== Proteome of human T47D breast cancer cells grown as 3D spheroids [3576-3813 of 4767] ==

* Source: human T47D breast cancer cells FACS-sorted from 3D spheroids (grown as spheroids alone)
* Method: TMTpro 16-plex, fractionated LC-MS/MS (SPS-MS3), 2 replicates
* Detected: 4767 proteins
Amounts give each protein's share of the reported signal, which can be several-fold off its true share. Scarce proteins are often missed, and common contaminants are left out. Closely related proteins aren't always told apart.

ITPR3 (Inositol 1,4,5-trisphosphate-gated calcium channel ITPR3): 19 ppm; TRMT61A (tRNA (adenine(58)-N(1))-methyltransferase catalytic subunit TRMT61A): 19 ppm; NXT1 (NTF2-related export protein 1): 19 ppm; RNF114 (E3 ubiquitin-protein ligase RNF114): 19 ppm; QRSL1 (Glutamyl-tRNA(Gln) amidotransferase subunit A, mitochondrial): 19 ppm; MB (Myoglobin): 19 ppm; RYR1 (Ryanodine receptor 1): 19 ppm; DYM (Dymeclin): 19 ppm.
STK10 (Serine/threonine-protein kinase 10): 19 ppm; NAA20 (N-alpha-acetyltransferase 20): 19 ppm; FRA10AC1 (Protein FRA10AC1): 19 ppm; TMEM165 (Putative divalent cation/proton antiporter TMEM165): 19 ppm; EP400 (E1A-binding protein p400): 19 ppm; ETFDH (Electron transfer flavoprotein-ubiquinone oxidoreductase, mitochondrial): 19 ppm; CEP97 (Centrosomal protein of 97 kDa): 19 ppm; CNOT2 (CCR4-NOT transcription complex subunit 2): 19 ppm.
FHIP2A (FHF complex subunit HOOK interacting protein 2A): 19 ppm; PRXL2B (Prostamide/prostaglandin F synthase): 18 ppm; HDGFL3 (Hepatoma-derived growth factor-related protein 3): 18 ppm; TBC1D9 (TBC1 domain family member 9): 18 ppm; SEPTIN5 (Septin-5): 18 ppm; DGUOK (Deoxyguanosine kinase, mitochondrial): 18 ppm; OTUD6B (Deubiquitinase OTUD6B): 18 ppm; MMTAG2 (Multiple myeloma tumor-associated protein 2): 18 ppm.
CRYL1 (Lambda-crystallin homolog): 18 ppm; FIS1 (Mitochondrial fission 1 protein): 18 ppm; GPRC5C (G-protein coupled receptor family C group 5 member C): 18 ppm; HAX1 (HCLS1-associated protein X-1): 18 ppm; MAP3K20 (Mitogen-activated protein kinase kinase kinase 20): 18 ppm; CGGBP1 (CGG triplet repeat-binding protein 1): 18 ppm; ARIH2 (E3 ubiquitin-protein ligase ARIH2): 18 ppm; FOCAD (Focadhesin): 18 ppm.
ARHGEF18 (Rho guanine nucleotide exchange factor 18): 18 ppm; YTHDF2 (YTH domain-containing family protein 2): 18 ppm; LRRC57 (Leucine-rich repeat-containing protein 57): 18 ppm; BCAS2 (Pre-mRNA-splicing factor SPF27): 18 ppm; GCC1 (GRIP and coiled-coil domain-containing protein 1): 18 ppm; BRD3 (Bromodomain-containing protein 3): 18 ppm; TIMM50 (Mitochondrial import inner membrane translocase subunit TIM50): 18 ppm; SULT1A1 (Sulfotransferase 1A1): 18 ppm.
PTK7 (Inactive tyrosine-protein kinase 7): 18 ppm; LSM8 (U6 snRNA-associated Sm-like protein LSm8): 18 ppm; LYPLA2 (Acyl-protein thioesterase 2): 18 ppm; TRAPPC8 (Trafficking protein particle complex subunit 8): 18 ppm; BSG (Basigin): 18 ppm; AURKA (Aurora kinase A): 18 ppm; UBE2L6 (Ubiquitin/ISG15-conjugating enzyme E2 L6): 18 ppm; RSRC1 (Serine/Arginine-related protein 53): 18 ppm.
MORF4L2 (Mortality factor 4-like protein 2): 18 ppm; SPECC1 (Cytospin-B): 18 ppm; FAM83D (Protein FAM83D): 18 ppm; POLE (DNA polymerase epsilon catalytic subunit A): 18 ppm; CHEK2 (Serine/threonine-protein kinase Chk2): 18 ppm; PPP4R1 (Serine/threonine-protein phosphatase 4 regulatory subunit 1): 18 ppm; FABP3 (Fatty acid-binding protein, heart): 18 ppm; SGSH (N-sulphoglucosamine sulphohydrolase): 18 ppm.
P3H2 (Prolyl 3-hydroxylase 2): 18 ppm; FAM98C (Protein FAM98C): 18 ppm; KHDRBS3 (KH domain-containing, RNA-binding, signal transduction-associated protein 3): 18 ppm; TONSL (Tonsoku-like protein): 18 ppm; CRYBG3 (Very large A-kinase anchor protein): 18 ppm; ADGRA3 (Adhesion G protein-coupled receptor A3): 17 ppm; ZNF729 (Zinc finger protein 729): 17 ppm; OXSM (3-oxoacyl-[acyl-carrier-protein] synthase, mitochondrial): 17 ppm.
SPINT2 (Kunitz-type protease inhibitor 2): 17 ppm; KIF16B (Kinesin-like protein KIF16B): 17 ppm; FBXO9 (F-box only protein 9): 17 ppm; PPIP5K2 (Inositol hexakisphosphate and diphosphoinositol-pentakisphosphate kinase 2): 17 ppm; PCYOX1 (Prenylcysteine oxidase 1): 17 ppm; TJAP1 (Tight junction-associated protein 1): 17 ppm; PRKRIP1 (PRKR-interacting protein 1): 17 ppm; EXOSC6 (Exosome complex component MTR3): 17 ppm.
hCG_1984214 (HCG1984214, isoform CRA_a): 17 ppm; ZBTB8OS (Protein archease): 17 ppm; SYPL1 (Synaptophysin-like protein 1): 17 ppm; PRKAB2 (5'-AMP-activated protein kinase subunit beta-2): 17 ppm; UNC5D (Netrin receptor UNC5D): 17 ppm; KAT7 (Histone acetyltransferase KAT7): 17 ppm; PRXL2A (Peroxiredoxin-like 2A): 17 ppm; KDM1B (Lysine-specific histone demethylase 2): 17 ppm.
PFDN4 (Prefoldin subunit 4): 17 ppm; CNOT7 (CCR4-NOT transcription complex subunit 7): 17 ppm; SYTL2 (Synaptotagmin-like protein 2): 17 ppm; NME3 (Nucleoside diphosphate kinase 3): 17 ppm; PHF2 (Lysine-specific demethylase PHF2): 17 ppm; ROBO1 (Roundabout homolog 1): 17 ppm; PJA2 (E3 ubiquitin-protein ligase Praja-2): 17 ppm; RBM23 (Probable RNA-binding protein 23): 17 ppm.
APOE (Apolipoprotein E): 17 ppm; LRRC58 (Leucine-rich repeat-containing protein 58): 17 ppm; PHLDB2 (Pleckstrin homology-like domain family B member 2): 17 ppm; DNAJC10 (DnaJ homolog subfamily C member 10): 17 ppm; TPX2 (Targeting protein for Xklp2): 17 ppm; CTU2 (Cytoplasmic tRNA 2-thiolation protein 2): 17 ppm; UBL5 (Ubiquitin-like protein 5): 17 ppm; STXBP1 (Syntaxin-binding protein 1): 17 ppm.
SHCBP1 (SHC SH2 domain-binding protein 1): 17 ppm; ISCU (Iron-sulfur cluster assembly enzyme ISCU): 17 ppm; UBASH3B (Ubiquitin-associated and SH3 domain-containing protein B): 17 ppm; XPNPEP3 (Xaa-Pro aminopeptidase 3): 17 ppm; RAB31 (Ras-related protein Rab-31): 17 ppm; NBAS (NBAS subunit of NRZ tethering complex): 17 ppm; SERPINE1 (Plasminogen activator inhibitor 1): 17 ppm; NFKBIB (NF-kappa-B inhibitor beta): 17 ppm.
CARNMT1 (Carnosine N-methyltransferase): 17 ppm; FARP1 (FERM, ARHGEF and pleckstrin domain-containing protein 1): 17 ppm; CENPC (Centromere protein C): 16 ppm; NRP1 (Neuropilin-1): 16 ppm; ARID1B (AT-rich interactive domain-containing protein 1B): 16 ppm; HAUS3 (HAUS augmin-like complex subunit 3): 16 ppm; VAMP7 (Vesicle-associated membrane protein 7): 16 ppm; DDX52 (Probable ATP-dependent RNA helicase DDX52): 16 ppm.
WDR91 (WD repeat-containing protein 91): 16 ppm; CA5B (Carbonic anhydrase 5B, mitochondrial): 16 ppm; ACSL3 (Fatty acid CoA ligase Acsl3): 16 ppm; YY1 (Transcriptional repressor protein YY1): 16 ppm; SCRN3 (Secernin-3): 16 ppm; CNNM3 (Metal transporter CNNM3): 16 ppm; TTC39C (Tetratricopeptide repeat protein 39C): 16 ppm; PTPN14 (Tyrosine-protein phosphatase non-receptor type 14): 16 ppm.
MTPN (Myotrophin): 16 ppm; CUL7 (Cullin-7): 16 ppm; DOCK6 (Dedicator of cytokinesis protein 6): 16 ppm; MRPS10 (Small ribosomal subunit protein uS10m): 16 ppm; ICAM1 (Intercellular adhesion molecule 1): 16 ppm; NFYC (Nuclear transcription factor Y subunit gamma): 16 ppm; RPL7L1 (Ribosomal protein uL30-like): 16 ppm; TANC2 (Protein TANC2): 16 ppm.
RPUSD3 (Mitochondrial mRNA pseudouridine synthase RPUSD3): 16 ppm; RAD23A (UV excision repair protein RAD23 homolog A): 16 ppm; DENND1A (DENN domain-containing protein 1A): 16 ppm; FECH (Ferrochelatase, mitochondrial): 16 ppm; IGSF8 (Immunoglobulin superfamily member 8): 16 ppm; SDR39U1 (Epimerase family protein SDR39U1): 16 ppm; EP300 (Histone acetyltransferase p300): 16 ppm; KCTD3 (BTB/POZ domain-containing protein KCTD3): 16 ppm.
MTMR2 (Phosphatidylinositol-3,5-bisphosphate 3-phosphatase MTMR2): 16 ppm; ECD (Protein ecdysoneless homolog): 16 ppm; RNASEH2C (Ribonuclease H2 subunit C): 16 ppm; PLCB4 (1-phosphatidylinositol 4,5-bisphosphate phosphodiesterase beta-4): 16 ppm; DYNC2I2 (Cytoplasmic dynein 2 intermediate chain 2): 16 ppm; BPHL (Serine hydrolase BPHL): 16 ppm; VPS13D (Intermembrane lipid transfer protein VPS13D): 16 ppm; BLOC1S3 (Biogenesis of lysosome-related organelles complex 1 subunit 3): 16 ppm.
AP1AR (AP-1 complex-associated regulatory protein): 16 ppm; ACSL5 (Long-chain-fatty-acid--CoA ligase 5): 16 ppm; NOC3L (Nucleolar complex protein 3 homolog): 16 ppm; TRAPPC11 (Trafficking protein particle complex subunit 11): 16 ppm; ELP2 (Elongator complex protein 2): 16 ppm; GCFC2 (Intron Large complex component GCFC2): 16 ppm; PTPRK (Receptor-type tyrosine-protein phosphatase kappa): 16 ppm; FMNL1 (Formin-like protein 1): 16 ppm.
IPO13 (Importin-13): 16 ppm; TAOK3 (Serine/threonine-protein kinase TAO3): 16 ppm; GNAO1 (Guanine nucleotide-binding protein G(o) subunit alpha): 16 ppm; CHD2 (Chromodomain-helicase-DNA-binding protein 2): 16 ppm; SH3PXD2B (SH3 and PX domain-containing protein 2B): 15 ppm; MOCS2 (Molybdopterin synthase catalytic subunit): 15 ppm; CCDC97 (Coiled-coil domain-containing protein 97): 15 ppm; SMPD1 (Sphingomyelin phosphodiesterase): 15 ppm.
CHID1 (Chitinase domain-containing protein 1): 15 ppm; PPP1R9A (Neurabin-1): 15 ppm; NSMCE3 (Non-structural maintenance of chromosomes element 3 homolog): 15 ppm; PPP1R10 (Serine/threonine-protein phosphatase 1 regulatory subunit 10): 15 ppm; CRYM-AS1 (Putative uncharacterized protein CRYM-AS1): 15 ppm; AFAP1 (Actin filament-associated protein 1): 15 ppm; LAS1L (Ribosomal biogenesis protein LAS1L): 15 ppm; POLR3A (DNA-directed RNA polymerase III subunit RPC1): 15 ppm.
EED (Polycomb protein EED): 15 ppm; MRI1 (Methylthioribose-1-phosphate isomerase): 15 ppm; SGK3 (Serine/threonine-protein kinase Sgk3): 15 ppm; IKBIP (Inhibitor of nuclear factor kappa-B kinase-interacting protein): 15 ppm; MAN1B1 (Endoplasmic reticulum mannosyl-oligosaccharide 1,2-alpha-mannosidase): 15 ppm; LBR (Delta(14)-sterol reductase LBR): 15 ppm; ANKZF1 (tRNA endonuclease ANKZF1): 15 ppm; SMAD2 (Mothers against decapentaplegic homolog 2): 15 ppm.
RBPMS (RNA-binding protein with multiple splicing): 15 ppm; UTP4 (U3 small nucleolar RNA-associated protein 4 homolog): 15 ppm; TAF5 (Transcription initiation factor TFIID subunit 5): 15 ppm; RFK (Riboflavin kinase): 15 ppm; NAXD (ATP-dependent (S)-NAD(P)H-hydrate dehydratase): 15 ppm; CYB5R1 (NADH-cytochrome b5 reductase 1): 15 ppm; DHX35 (Probable ATP-dependent RNA helicase DHX35): 15 ppm; PTEN (Phosphatidylinositol 3,4,5-trisphosphate 3-phosphatase and dual-specificity protein phosphatase PTEN): 15 ppm.
MROH1 (Maestro heat-like repeat-containing protein family member 1): 15 ppm; SETD2 (Histone-lysine N-methyltransferase SETD2): 15 ppm; KCNK1 (Potassium channel subfamily K member 1): 15 ppm; MTCL2 (Microtubule cross-linking factor 2): 15 ppm; CEP131 (Centrosomal protein of 131 kDa): 15 ppm; WDR4 (tRNA (guanine-N(7)-)-methyltransferase non-catalytic subunit WDR4): 15 ppm; FRG1 (Protein FRG1): 15 ppm; SETD1A (Histone-lysine N-methyltransferase SETD1A): 15 ppm.
ERCC2 (General transcription and DNA repair factor IIH helicase subunit XPD): 15 ppm; KANK1 (KN motif and ankyrin repeat domain-containing protein 1): 15 ppm; BIN3 (Bridging integrator 3): 15 ppm; ASRGL1 (Isoaspartyl peptidase/L-asparaginase): 15 ppm; SAP30 (Histone deacetylase complex subunit SAP30): 15 ppm; CDR2L (Cerebellar degeneration-related protein 2-like): 15 ppm; TXNL4B (Thioredoxin-like protein 4B): 15 ppm; WDR6 (tRNA (34-2'-O)-methyltransferase regulator WDR6): 15 ppm.
WDSUB1 (WD repeat, SAM and U-box domain-containing protein 1): 15 ppm; TPRKB (EKC/KEOPS complex subunit TPRKB): 15 ppm; THOC6 (THO complex subunit 6): 15 ppm; TDP1 (Tyrosyl-DNA phosphodiesterase 1): 15 ppm; APBA3 (Amyloid-beta A4 precursor protein-binding family A member 3): 15 ppm; VPS13A (Intermembrane lipid transfer protein VPS13A): 15 ppm; HINT3 (Adenosine 5'-monophosphoramidase HINT3): 15 ppm; INTS7 (Integrator complex subunit 7): 15 ppm.
ZFAND1 (AN1-type zinc finger protein 1): 15 ppm; MYO9B (Unconventional myosin-IXb): 14 ppm; TRMU (Mitochondrial tRNA-specific 2-thiouridylase 1): 14 ppm; FBXO3 (F-box only protein 3): 14 ppm; TLK2 (Serine/threonine-protein kinase tousled-like 2): 14 ppm; DDA1 (DET1- and DDB1-associated protein 1): 14 ppm; PARP10 (Protein mono-ADP-ribosyltransferase PARP10): 14 ppm; MED20 (Mediator of RNA polymerase II transcription subunit 20): 14 ppm.
HDAC6 (Protein deacetylase HDAC6): 14 ppm; RBM27 (RNA-binding protein 27): 14 ppm; SEC14L1 (SEC14-like protein 1): 14 ppm; GLRX5 (Glutaredoxin-related protein 5, mitochondrial): 14 ppm; RDH13 (Retinol dehydrogenase 13): 14 ppm; HAUS6 (HAUS augmin-like complex subunit 6): 14 ppm; LSM7 (U6 snRNA-associated Sm-like protein LSm7): 14 ppm; GPATCH4 (G patch domain-containing protein 4): 14 ppm.
UTP25 (U3 small nucleolar RNA-associated protein 25 homolog): 14 ppm; ZNF891 (Zinc finger protein 891): 14 ppm; AKT1S1 (Proline-rich AKT1 substrate 1): 14 ppm; PLBD1 (Phospholipase B-like 1): 14 ppm; ATOX1 (Copper transport protein ATOX1): 14 ppm; RBMS2 (RNA-binding motif, single-stranded-interacting protein 2): 14 ppm; NSDHL (Sterol-4-alpha-carboxylate 3-dehydrogenase, decarboxylating): 14 ppm; GTPBP3 (5-taurinomethyluridine-[tRNA] synthase subunit GTPB3, mitochondrial): 14 ppm.
IFIT5 (Interferon-induced protein with tetratricopeptide repeats 5): 14 ppm; PLAT (Tissue-type plasminogen activator): 14 ppm; ATPAF2 (ATP synthase mitochondrial F1 complex assembly factor 2): 14 ppm; POLR2D (DNA-directed RNA polymerase II subunit RPB4): 14 ppm; IRF2BP1 (Interferon regulatory factor 2-binding protein 1): 14 ppm; MAP2K3 (Dual specificity mitogen-activated protein kinase kinase 3): 14 ppm.